eif3g Eukaryotic translation initiation factor 3 subunit G, Neurospora crassa

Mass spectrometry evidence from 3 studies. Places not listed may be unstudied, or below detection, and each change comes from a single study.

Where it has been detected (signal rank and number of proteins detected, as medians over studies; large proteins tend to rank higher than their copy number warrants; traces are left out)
- conidia; #670 of 3600 (1 study)
- mycelium; #700 of 3600 (1 study)
- cultured cells; #670 of 3200 (2 studies, 610 to 720)